Homo sapiens Autism susceptibility gene 2 protein (AUTS2)

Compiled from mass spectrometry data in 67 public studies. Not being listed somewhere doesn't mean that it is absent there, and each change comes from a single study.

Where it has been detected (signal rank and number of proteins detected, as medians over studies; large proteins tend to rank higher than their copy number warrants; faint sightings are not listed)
• KM12L4a cells: no. 2000 of 5600 (1 study)
• D283 Med cells: no. 2700 of 9600 (1 study)
• Merkel cell carcinoma xenograft tumor (Homo sapiens with Mus musculus): no. 3100 of 11000 (1 study)
• liver spheroids: no. 2400 of 5900 (1 study)
• MAST109 cells: no. 3400 of 8700 (1 study)
• foreskin fibroblasts: no. 3700 of 9000 (1 study)
• neurons: no. 3000 of 5800 (1 study)
• Mast97 cells: no. 3700 of 8700 (1 study)
• double-positive cells: no. 3100 of 5800 (1 study)
• medulloblastoma: no. 3900 of 8200 (1 study)
• medulloblastoma tumor: no. 4000 of 8300 (1 study)
• SEM cells: no. 4100 of 8100 (1 study)
• iPSC-derived neuronal cells: no. 4000 of 7600 (1 study)
• neural progenitor cells: no. 3800 of 6700 (2 studies, 3600 to 4000)
• DAOY cells: no. 3900 of 7000 (1 study)
• embryonic stem cells: no. 4600 of 9300 (2 studies, 3000 to 6200)
• embryoid bodies: no. 4700 of 9500 (1 study)
• colon organoids: no. 4000 of 6800 (1 study)
• KCNR cells: no. 4600 of 8700 (1 study)
• LNCaP AI cells: no. 4100 of 6700 (1 study)
• induced pluripotent stem cells: no. 4600 of 7900 (8 studies, middle half 3500 to 4800)
• induced neurons: no. 4700 of 7800 (2 studies, 2800 to 6600)
• HEK293T cells: no. 5200 of 8500 (3 studies, 3000 to 5600)
• RKO cells: no. 4800 of 7300 (1 study)
• SH-SY5Y cells: no. 5500 of 9000 (4 studies, 4500 to 6500)
• U2OS cells: no. 5500 of 8700 (1 study)
• iPSC-derived neural cells: no. 5400 of 8300 (1 study)
• T-ALL cells: no. 5100 of 7500 (1 study)
• RC-K8 cells: no. 5300 of 7800 (1 study)
• OCI-Ly1 cells: no. 5500 of 7900 (1 study)
• HT-1080 cells: no. 5900 of 8900 (1 study)
• LS180 cells: no. 7400 of 11000 (1 study)

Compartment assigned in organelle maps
• nucleus: NCI-H2009 cells, U2OS cells
• nucleosol: NCI-H322 cells
• cytosol: HEK293 cells

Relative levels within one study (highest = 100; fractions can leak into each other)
• HCC1187 cells 100, HCC70 cells 96, HCC1569 cells 69, HCC1954 cells 42, down to MCF7 cells 23
• T47D cells 100, HCC1419 cells 38, MDA-MB-157 cells 28, HCC1143 cells 27, down to SUM149PT cells 16
• MDA-MB-453 cells 100, HCC1599 cells 94, HCC2157 cells 88, MDA-MB-468 cells 69, down to MDA-MB-231 cells 42
• induced pluripotent stem cells 100, HT-29 cells 39, RKO cells 29
• 697 cells 100, RCH-ACV cells 87, Kasumi-2 cells 85, TANOUE cells 80, down to MOLT-17 cells 20

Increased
• iPSC 201B7 vs parental dermal fibroblasts, in human induced pluripotent stem cells 201B7 vs human dermal fibroblasts HDF1388 in culture: quantified only in iPSC (n=3)
• day 3 vs day 0 of neuronal induction, 2D culture, in human ReNcell neural stem cells differentiated into neurons: 1.6× (n=2)
• day 3 vs day 0 of neuronal induction, 3D culture, in human ReNcell neural stem cells differentiated into neurons: 1.5× (n=2)
• differentiated vs undifferentiated, wild type, in human SH-SY5Y neuroblastoma cells: 3.1× (n=3)
• MPP8 knockout vs non-targeting control, in human SK-N-BE2 neuroblastoma cells expressing Cas9: quantified only in MPP8 knockout (n=3)
• EZH2 inhibitor vs DMSO, in human SU-DHL-6 diffuse large B cell lymphoma cells: 1.6× (n=4)
• DOT1L inhibitor plus EZH2 inhibitor vs DMSO, in human SU-DHL-6 diffuse large B cell lymphoma cells: 1.7× (n=4)

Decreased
• embryoid body differentiation vs undifferentiated stem cells, in embryoid bodies differentiated from human HS980 embryonic stem cells vs human HS980 embryonic stem cells: 1.5× (n=3)
• 5 µM FRB56 vs untreated, in patient-derived GNS166 glioma stem cells cultured as adherent neural stem cell cultures: 2.5× (n=4)
• BI03058451 (1 µM, 24 h) vs DMSO, in human HEK293 cells: 1.3× (n=3)
• MG132 vs DMSO in complete medium, in human HEK293T cells: 1.8× (n=4)
• induced hepatocytes vs iPSCs, both control, in induced hepatocytes differentiated from human iPSCs in culture vs human induced pluripotent stem cells: quantified only in iPSC control (n=5)
• ATG12 knockout vs wild type, in day-12 induced neurons derived from human H9 embryonic stem cells: 1.6× (n=3)
• iPSC-derived endothelial cells (day 21) vs undifferentiated iPSCs, in human iPSC-derived endothelial cells vs human induced pluripotent stem cells: quantified only in iPSC (n=3)
• day 17 of differentiation vs day 0, in human induced pluripotent stem cells differentiated into keratinocytes in culture: 6.3× (n=5)
• day 7 of differentiation vs day 0 iPSCs, in human Ff-I01 iPSCs differentiated into hepatocyte-like cells in 2D culture: 2.2× (n=3)
• day 9 of differentiation vs day 0 iPSCs, in human Ff-I01 iPSCs differentiated into hepatocyte-like cells in 2D culture: 2.4× (n=3)
• day 11 of differentiation vs day 0 iPSCs, in human Ff-I01 iPSCs differentiated into hepatocyte-like cells in 2D culture: 2.7× (n=3)
• differentiation day 1 (24 h) vs proliferating myoblasts (day -1), in immortalized human KM155C25 skeletal muscle satellite cells: 1.4× (n=3)
• differentiation day 2 (48 h) vs proliferating myoblasts (day -1), in immortalized human KM155C25 skeletal muscle satellite cells: 1.4× (n=3)
• differentiation day 3 (72 h) vs proliferating myoblasts (day -1), in immortalized human KM155C25 skeletal muscle satellite cells: 1.4× (n=3)
• differentiation day 4 (96 h) vs proliferating myoblasts (day -1), in immortalized human KM155C25 skeletal muscle satellite cells: 1.4× (n=3)
• day 18 vs day 0 of neuronal induction, 3D culture, in human ReNcell neural stem cells differentiated into neurons: 1.8× (n=2)
• differentiation for 10 days vs undifferentiated, wild type, in human SH-SY5Y neuroblastoma cells: 2.6× (n=3)

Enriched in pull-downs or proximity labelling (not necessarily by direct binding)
• RING1B pull-down vs IgG control, quiescent cells, in anti-RING1B pull-downs from human fibroblasts vs anti-IgG pull-downs from human fibroblasts: quantified only in Quiescent RING1B (n=3)
• EYA4-APEX vs cytosolic APEX, in APEX proximity-labelling streptavidin pull-downs from human HEK293 cells expressing mu-opioid receptor: 12× (n=3)
• PSMA4-miniTurbo pull-down vs miniTurbo-only control pull-down, both untreated, in streptavidin pull-downs of biotinylated proteins from human HEK293 (Flp-In T-REx) cells expressing PSMA4-miniTurbo vs streptavidin pull-downs of biotinylated proteins from human HEK293 (Flp-In T-REx) cells expressing miniTurbo alone: 2.1× (n=4)
• BioID-Myc-EYA4 pull-down vs BioID-Myc alone, in streptavidin pull-downs of biotinylated proteins from human HEK293T cells expressing BioID-Myc constructs: quantified only in BioID-EYA4 (n=4)
• ZNF746 miniTurbo pull-down (DMSO) vs NLS-miniTurbo control, in streptavidin pull-downs of biotinylated proteins from human HEK293T cells expressing miniTurbo fusions: quantified only in ZNF746 DMSO (n=3)
• TurboID::SQSTM1 pull-down vs TurboID alone, in streptavidin pull-downs of biotinylated proteins from human HEK-293T cells transduced with lentiviral constructs: 3.6× (n=4)
• PRICKLE2 miniTurboID vs miniTurboID alone, in streptavidin pull-downs of biotinylated proteins from human HEK293 T-REx cells expressing miniTurboID-V5: 5.1× (n=5)
• PRICKLE3 miniTurboID vs miniTurboID alone, in streptavidin pull-downs of biotinylated proteins from human HEK293 T-REx cells expressing miniTurboID-V5: 5.1× (n=5)
• myc-BirA*-TLE1 proximity labelling vs myc-BirA* alone, in streptavidin pull-downs from human U2OS cells expressing myc-BirA* constructs: quantified only in TLE1 bait (n=2)
• myc-BirA*-TLE3 proximity labelling vs myc-BirA* alone, in streptavidin pull-downs from human U2OS cells expressing myc-BirA* constructs: quantified only in TLE3 bait (n=2)

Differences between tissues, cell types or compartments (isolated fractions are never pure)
• membrane/organelle fraction vs cytosol, resting cells, in Homo sapiens CD4+ T cells: 2× higher (n=3)
• foreskin fibroblasts vs HS980 embryonic stem cells, in Homo sapiens: 1.6× lower (n=3)
• HT-29 cells vs iPSCs, in Homo sapiens: 2.5× lower (n=3)
• hSYN1::dTomato+ neurons vs SOX2::EGFP+ progenitors at day 40, in Homo sapiens: 1.6× higher (n=3)
• hSYN1::dTomato+ neurons vs SOX2::EGFP+ progenitors at day 60, in Homo sapiens: 2× higher (n=3)
• hSYN1::dTomato+ neurons vs SOX2::EGFP+ progenitors at day 120, in Homo sapiens: 1.6× higher (n=3)
• RKO cells vs iPSCs, in Homo sapiens: 3.5× lower (n=3)

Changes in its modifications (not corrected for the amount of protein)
• K934 acetylation (Q8WXX7): KANSL2 knockout vs wild type, in human JJN3 multiple myeloma cells: 1.7× higher (n=4)
• S1198 phosphorylation (Q8WXX7): 4 days vs 0 min of differentiation, in human pluripotent stem cells differentiating into cerebral organoids: 1.6× lower (n=4)
• S1198 phosphorylation (Q8WXX7): 8 days vs 0 min of differentiation, in human pluripotent stem cells differentiating into cerebral organoids: 2.1× lower (n=4)
• S1233 phosphorylation (Q8WXX7): 4 days vs 0 min of differentiation, in human pluripotent stem cells differentiating into cerebral organoids: 1.5× lower (n=4)
• S1233 phosphorylation (Q8WXX7): 8 days vs 0 min of differentiation, in human pluripotent stem cells differentiating into cerebral organoids: 1.7× lower (n=4)
• S1250 phosphorylation (Q8WXX7): 4 days vs 0 min of differentiation, in human pluripotent stem cells differentiating into cerebral organoids: 1.5× lower (n=4)
• S1250 phosphorylation (Q8WXX7): 8 days vs 0 min of differentiation, in human pluripotent stem cells differentiating into cerebral organoids: 1.5× lower (n=4)
• S319 phosphorylation (Q8WXX7): 4 days vs 0 min of differentiation, in human pluripotent stem cells differentiating into cerebral organoids: 2.2× higher (n=4)
• S319 phosphorylation (Q8WXX7): 8 days vs 0 min of differentiation, in human pluripotent stem cells differentiating into cerebral organoids: 3.1× higher (n=4)
• S820 phosphorylation (Q8WXX7): 4 days vs 0 min of differentiation, in human pluripotent stem cells differentiating into cerebral organoids: 2.1× lower (n=4)
• S820 phosphorylation (Q8WXX7): 8 days vs 0 min of differentiation, in human pluripotent stem cells differentiating into cerebral organoids: 1.7× lower (n=4)
• S941 phosphorylation (Q8WXX7): 30 min anti-IgM stimulation vs unstimulated, both with DMSO solvent, in human BL-2 Burkitt lymphoma cells: 1.4× lower (n=2)
• S941 phosphorylation (Q8WXX7): lapatinib (24 h) vs DMSO, in human OE19 oesophageal adenocarcinoma cells: 4.2× lower (n=3)
• S956 phosphorylation (Q8WXX7): 30 min anti-IgM stimulation vs unstimulated, both with DMSO solvent, in human BL-2 Burkitt lymphoma cells: 1.6× lower (n=2)
• S956 phosphorylation (Q8WXX7): 4 days vs 0 min of differentiation, in human pluripotent stem cells differentiating into cerebral organoids: 1.6× lower (n=4)
• S956 phosphorylation (Q8WXX7): 8 days vs 0 min of differentiation, in human pluripotent stem cells differentiating into cerebral organoids: 1.8× lower (n=4)
• T1200 phosphorylation (Q8WXX7): 4 days vs 0 min of differentiation, in human pluripotent stem cells differentiating into cerebral organoids: 1.3× lower (n=4)
• T1200 phosphorylation (Q8WXX7): 8 days vs 0 min of differentiation, in human pluripotent stem cells differentiating into cerebral organoids: 1.8× lower (n=4)
• T1238 phosphorylation (Q8WXX7): 8 days vs 0 min of differentiation, in human pluripotent stem cells differentiating into cerebral organoids: 1.6× lower (n=4)